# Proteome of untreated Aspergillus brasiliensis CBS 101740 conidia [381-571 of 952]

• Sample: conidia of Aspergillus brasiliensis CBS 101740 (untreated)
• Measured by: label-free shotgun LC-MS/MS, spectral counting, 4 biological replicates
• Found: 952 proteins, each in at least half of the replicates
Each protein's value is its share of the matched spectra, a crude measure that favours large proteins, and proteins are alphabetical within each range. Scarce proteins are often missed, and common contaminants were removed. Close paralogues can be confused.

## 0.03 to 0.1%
• Adenylate kinase (ADK1)
• TATA-binding protein interacting (TIP20) domain-containing protein (ASPBRDRAFT_111874)
• Uncharacterized protein (ASPBRDRAFT_113156)
• T-complex protein 1 subunit delta (ASPBRDRAFT_116830)
• Tryptophan synthase (ASPBRDRAFT_117296)
• Catalase (ASPBRDRAFT_120160)
• Glutamate decarboxylase (ASPBRDRAFT_121266)
• MPN domain-containing protein (ASPBRDRAFT_123548)
• Uncharacterized protein (ASPBRDRAFT_123856)
• Protein kinase domain-containing protein (ASPBRDRAFT_124368)
• Glutathione S-transferase (ASPBRDRAFT_126401)
• Carbamoyl phosphate synthase arginine-specific large chain, mitochondrial (ASPBRDRAFT_126460)
• Fructose-1,6-bisphosphatase (ASPBRDRAFT_126596)
• Erythromycin esterase (ASPBRDRAFT_129440)
• Enoyl reductase (ER) domain-containing protein (ASPBRDRAFT_130124)
• alpha-glucosidase (ASPBRDRAFT_130580)
• NTF2 domain-containing protein (ASPBRDRAFT_130826)
• C2H2-type domain-containing protein (ASPBRDRAFT_131779)
• Cupin type-1 domain-containing protein (ASPBRDRAFT_132814)
• PUL domain-containing protein (ASPBRDRAFT_134434)
• Uncharacterized protein (ASPBRDRAFT_135349)
• Cystathionine beta-synthase (ASPBRDRAFT_135619)
• Probable Xaa-Pro aminopeptidase PEPP (ASPBRDRAFT_135871)
• Nuclear pore complex protein Nup85 (ASPBRDRAFT_137580)
• Small ribosomal subunit protein uS5 (ASPBRDRAFT_137768)
• Uncharacterized protein (ASPBRDRAFT_141046)
• PRISE-like Rossmann-fold domain-containing protein (ASPBRDRAFT_145639)
• Carboxypeptidase (ASPBRDRAFT_148929)
• acetyl-CoA C-acyltransferase (ASPBRDRAFT_153816)
• ubiquitinyl hydrolase 1 (ASPBRDRAFT_157239)
• Uncharacterized protein (ASPBRDRAFT_159519)
• Transcription elongation factor Spt6 (ASPBRDRAFT_168088)
• Hydantoinase B/oxoprolinase domain-containing protein (ASPBRDRAFT_173442)
• Pre-mRNA-splicing factor CLF1 (ASPBRDRAFT_174903)
• 40S ribosomal protein S23 (ASPBRDRAFT_175054)
• FACT complex subunit POB3 (ASPBRDRAFT_175437)
• Peptidase S59 domain-containing protein (ASPBRDRAFT_178904)
• Uncharacterized protein (ASPBRDRAFT_178962)
• Uncharacterized protein (ASPBRDRAFT_180929)
• serine--tRNA ligase (ASPBRDRAFT_184768)
• mRNA decay factor PAT1 domain-containing protein (ASPBRDRAFT_190467)
• Eukaryotic translation initiation factor 2A (ASPBRDRAFT_191577)
• PCI domain-containing protein (ASPBRDRAFT_194194)
• Prohibitin (ASPBRDRAFT_194502)
• Cullin-1 (ASPBRDRAFT_194556)
• Ubiquitin-like domain-containing protein (ASPBRDRAFT_196456)
• 40S ribosomal protein S12 (ASPBRDRAFT_197296)
• hydroxyacylglutathione hydrolase (ASPBRDRAFT_202333)
• Plectin/eS10 N-terminal domain-containing protein (ASPBRDRAFT_205502)
• Mannose-1-phosphate guanyltransferase (ASPBRDRAFT_244258)
• Cofilin (ASPBRDRAFT_24854)
• Proteasome subunit alpha type (ASPBRDRAFT_26327)
• arginine--tRNA ligase (ASPBRDRAFT_26772)
• Protein phosphatase 2C homolog 2 (ASPBRDRAFT_29204)
• Malate dehydrogenase (ASPBRDRAFT_29325)
• Casein kinase II subunit alpha (ASPBRDRAFT_30035)
• Alpha-aminoadipate reductase (ASPBRDRAFT_30764)
• sphingolipid C(9)-methyltransferase (ASPBRDRAFT_34826)
• 6-methylsalicylate decarboxylase (ASPBRDRAFT_35316)
• NmrA-like domain-containing protein (ASPBRDRAFT_36380)
• Uncharacterized protein (ASPBRDRAFT_37783)
• Eukaryotic translation initiation factor 2 subunit alpha (ASPBRDRAFT_38217)
• mRNA 3'-end-processing protein RNA14 (ASPBRDRAFT_38540)
• Glutathione S-transferase (ASPBRDRAFT_38559)
• Proteasome subunit alpha type (ASPBRDRAFT_38869)
• 2-isopropylmalate synthase (ASPBRDRAFT_39403)
• 40S ribosomal protein S25 (ASPBRDRAFT_39634)
• quinol--cytochrome-c reductase (ASPBRDRAFT_40102)
• Arp2/3 complex 34 kDa subunit (ASPBRDRAFT_40167)
• Eukaryotic translation initiation factor 5A (ASPBRDRAFT_40413)
• Uncharacterized protein (ASPBRDRAFT_41242)
• Eukaryotic translation initiation factor 3 subunit H (ASPBRDRAFT_41745)
• Antifungal protein (ASPBRDRAFT_41941)
• 60S ribosomal protein L23 (ASPBRDRAFT_42558)
• RRM domain-containing protein (ASPBRDRAFT_43218)
• 40S ribosomal protein S6 (ASPBRDRAFT_43844)
• Thioredoxin domain-containing protein (ASPBRDRAFT_44112)
• Actin (ASPBRDRAFT_44667)
• GTP-binding protein rhoA (ASPBRDRAFT_44979)
• Citrate synthase (ASPBRDRAFT_46350)
• FAD-binding PCMH-type domain-containing protein (ASPBRDRAFT_46593)
• phosphatidylserine decarboxylase (ASPBRDRAFT_46668)
• NAD(P)-binding domain-containing protein (ASPBRDRAFT_46826)
• Adenosine kinase (ASPBRDRAFT_46885)
• Eukaryotic translation initiation factor 3 subunit M (ASPBRDRAFT_48622)
• AB hydrolase-1 domain-containing protein (ASPBRDRAFT_49006)
• 60S ribosomal protein L13 (ASPBRDRAFT_49821)
• Nucleoprotein TPR/MLP1 domain-containing protein (ASPBRDRAFT_498567)
• Vesicular-fusion protein SEC18 (ASPBRDRAFT_51665)
• Uncharacterized protein (ASPBRDRAFT_51720)
• Saccharopine dehydrogenase (ASPBRDRAFT_51745)
• Uncharacterized protein (ASPBRDRAFT_51995)
• ATP synthase subunit gamma (ASPBRDRAFT_52976)
• PH domain-containing protein (ASPBRDRAFT_53404)
• Histone H3 (ASPBRDRAFT_53699)
• SWIRM domain-containing protein (ASPBRDRAFT_54213)
• Superoxide dismutase (ASPBRDRAFT_54311)
• 40S ribosomal protein S15 (ASPBRDRAFT_55120)
• Glucose-6-phosphate 1-epimerase (ASPBRDRAFT_55782)
• Ankyrin repeat protein nuc-2 (ASPBRDRAFT_56070)
• Glutamine amidotransferase type-2 domain-containing protein (ASPBRDRAFT_56754)
• Major facilitator superfamily (MFS) profile domain-containing protein (ASPBRDRAFT_56768)
• Protein phosphatase PP2A regulatory subunit B (ASPBRDRAFT_574647)
• Uncharacterized protein (ASPBRDRAFT_58241)
• Velvet domain-containing protein (ASPBRDRAFT_598754)
• Transcription elongation factor SPT5 (ASPBRDRAFT_605513)
• Uncharacterized protein (ASPBRDRAFT_62951)
• Dolichyl-phosphate-mannose--protein mannosyltransferase (ASPBRDRAFT_673745)
• Reticulon-like protein (ASPBRDRAFT_73790)
• MICOS complex subunit MIC60 (ASPBRDRAFT_75860)

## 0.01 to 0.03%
• Ribosomal protein L38e (ASPBRDRAFT_107672)
• Cytochrome b-c1 complex subunit Rieske, mitochondrial (ASPBRDRAFT_114846)
• Aquaporin (ASPBRDRAFT_115000)
• NADH-quinone oxidoreductase subunit D domain-containing protein (ASPBRDRAFT_116210)
• RNA polymerase II degradation factor 1 (ASPBRDRAFT_117017)
• 6-methylsalicylate decarboxylase (ASPBRDRAFT_119215)
• Zn(2)-C6 fungal-type domain-containing protein (ASPBRDRAFT_119811)
• Velvet complex subunit B (ASPBRDRAFT_119931)
• Uncharacterized protein (ASPBRDRAFT_120581)
• Surfeit locus protein 4 (ASPBRDRAFT_121572)
• WD40 repeat protein poxJ (ASPBRDRAFT_121699)
• FAD/NAD(P)-binding domain-containing protein (ASPBRDRAFT_122078)
• K Homology domain-containing protein (ASPBRDRAFT_124510)
• Acetyl-CoA hydrolase (ASPBRDRAFT_125523)
• fumarate hydratase (ASPBRDRAFT_129876)
• Tryptophan--tRNA ligase, cytoplasmic (ASPBRDRAFT_130929)
• VWFA domain-containing protein (ASPBRDRAFT_132023)
• Succinate--CoA ligase (ASPBRDRAFT_132758)
• Uncharacterized protein (ASPBRDRAFT_133784)
• Aldolase (ASPBRDRAFT_134899)
• Multifunctional tryptophan biosynthesis protein (ASPBRDRAFT_149325)
• Calcineurin-like phosphoesterase domain-containing protein (ASPBRDRAFT_156939)
• EthD domain-containing protein (ASPBRDRAFT_164061)
• Enoyl reductase (ER) domain-containing protein (ASPBRDRAFT_164088)
• S-methyl-5'-thioadenosine phosphorylase (ASPBRDRAFT_167317)
• Aspergillus nuclease S(1) (ASPBRDRAFT_167619)
• Ribosomal protein L15 (ASPBRDRAFT_172742)
• Peroxidase (ASPBRDRAFT_179180)
• Actin cytoskeleton-regulatory complex protein END3 (ASPBRDRAFT_193607)
• FFD box profile domain-containing protein (ASPBRDRAFT_194609)
• CipC-like antibiotic response protein (ASPBRDRAFT_195167)
• Vacuolar protein sorting-associated protein (ASPBRDRAFT_196577)
• Protein transport protein SEC13 (ASPBRDRAFT_196966)
• Uncharacterized protein (ASPBRDRAFT_197465)
• ABC transporter domain-containing protein (ASPBRDRAFT_199043)
• Ribosomal protein L37ae (ASPBRDRAFT_200346)
• Isocitrate dehydrogenase (ASPBRDRAFT_203391)
• PH domain-containing protein (ASPBRDRAFT_204813)
• IMP-specific 5'-nucleotidase 1 (ASPBRDRAFT_210144)
• DUF7029 domain-containing protein (ASPBRDRAFT_211903)
• Stress response protein Rds1 (ASPBRDRAFT_237071)
• Histidine biosynthesis trifunctional protein (ASPBRDRAFT_27361)
• General stress protein FMN-binding split barrel domain-containing protein (ASPBRDRAFT_28729)
• RRM domain-containing protein (ASPBRDRAFT_28942)
• Phospholipase (ASPBRDRAFT_29331)
• MPN domain-containing protein (ASPBRDRAFT_29736)
• Uncharacterized protein (ASPBRDRAFT_31896)
• homoisocitrate dehydrogenase (ASPBRDRAFT_32760)
• Tricalbin (ASPBRDRAFT_34995)
• GST N-terminal domain-containing protein (ASPBRDRAFT_35578)
• NmrA-like domain-containing protein (ASPBRDRAFT_36379)
• T-complex protein 1 subunit epsilon (ASPBRDRAFT_36852)
• Glucose-methanol-choline oxidoreductase N-terminal domain-containing protein (ASPBRDRAFT_37016)
• Thiamine-binding protein domain-containing protein (ASPBRDRAFT_37067)
• S-adenosyl-L-methionine-dependent methyltransferase (ASPBRDRAFT_37182)
• Uncharacterized protein (ASPBRDRAFT_37390)
• Histone H1 (ASPBRDRAFT_37544)
• Ubiquitin-like modifier-activating enzyme ATG7 (ASPBRDRAFT_37663)
• RmlD-like substrate binding domain-containing protein (ASPBRDRAFT_38094)
• Ribose 5-phosphate isomerase (ASPBRDRAFT_38925)
• S-adenosylmethionine synthase (ASPBRDRAFT_41640)
• CCT-theta (ASPBRDRAFT_43685)
• Succinate-semialdehyde dehydrogenase (ASPBRDRAFT_44171)
• Phenylalanine--tRNA ligase beta subunit (ASPBRDRAFT_44677)
• dihydroxy-acid dehydratase (ASPBRDRAFT_44784)
• Pathogenesis associated protein Cap20 (ASPBRDRAFT_44872)
• Enoyl reductase (ER) domain-containing protein (ASPBRDRAFT_45465)
• Terpene cyclase/mutase family member (ASPBRDRAFT_45616)
• ATP synthase subunit d, mitochondrial (ASPBRDRAFT_46373)
• 40S ribosomal protein S28 (ASPBRDRAFT_48680)
• Peptidase M20 dimerisation domain-containing protein (ASPBRDRAFT_51250)
• non-specific serine/threonine protein kinase (ASPBRDRAFT_54478)
• acetyl-CoA C-acetyltransferase (ASPBRDRAFT_54834)
• eRF1/Pelota-like N-terminal domain-containing protein (ASPBRDRAFT_58106)
• Actin cytoskeleton-regulatory complex protein PAN1 (ASPBRDRAFT_59463)
• Phosphoacetylglucosamine mutase (ASPBRDRAFT_629961)
• Small ribosomal subunit protein uS17 N-terminal domain-containing protein (ASPBRDRAFT_65192)
• FAD-binding domain-containing protein (ASPBRDRAFT_70072)
• L-tyrosine decarboxylase C-terminal domain-containing protein (ASPBRDRAFT_71362)
• NADH-ubiquinone oxidoreductase chain 5 (ASPBRDRAFT_99870)
• Eukaryotic translation initiation factor 3 subunit G (TIF35)